Zfp953 – Zinc finger protein 953 in Mus musculus

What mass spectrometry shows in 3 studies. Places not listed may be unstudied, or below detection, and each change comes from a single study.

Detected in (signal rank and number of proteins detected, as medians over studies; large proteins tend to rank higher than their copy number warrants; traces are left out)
* CD8+ T cells; rank 3700 of 6800 (2 studies, 3500 to 3800)

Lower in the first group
* TLR9 ligand added vs none, in wild-type B cells stimulated with anti-IgM and anti-CD40, in splenic CD23+ B cells from mice, purified and stimulated in vitro: 1.4-fold (n=4)
* CD3/CD28 stimulation for 48 h vs not stimulated, Foxk1 knockout, in CD8+ T cells from wild-type mice: 3.1-fold (n=4)